Title: Sus scrofa PRKAB1 – 5'-AMP-activated protein kinase subunit beta-1

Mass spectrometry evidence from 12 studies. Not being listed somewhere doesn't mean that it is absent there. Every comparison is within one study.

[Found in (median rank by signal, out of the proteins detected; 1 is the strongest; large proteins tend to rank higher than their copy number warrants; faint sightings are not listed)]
artery | rank 1100 of 2100 (1 study)
liver | rank 2200 of 5600 (1 study)
kidney | rank 1800 of 3300 (1 study)
endometrium | rank 2200 of 5100 (1 study)
right atrium | rank 2300 of 5200 (1 study)
left atrium | rank 2400 of 5200 (1 study)
lung | rank 2300 of 4600 (1 study)
right ventricle | rank 2400 of 5000 (1 study)
pituitary gland | rank 2800 of 6400 (1 study)
anterior pituitary cells | rank 2800 of 6400 (1 study)
left ventricle | rank 2800 of 5000 (1 study)
longissimus dorsi muscle | rank 3100 of 5100 (1 study)
pancreatic ductal organoids | rank 4200 of 8300 (1 study)
cerebral cortex | rank 3100 of 4600 (1 study)
lung | rank 3700 of 6100 (1 study)

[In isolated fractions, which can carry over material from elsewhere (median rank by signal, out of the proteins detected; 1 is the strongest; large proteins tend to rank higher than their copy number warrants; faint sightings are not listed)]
artery, decellularized extracellular matrix | rank 410 of 2400 (1 study)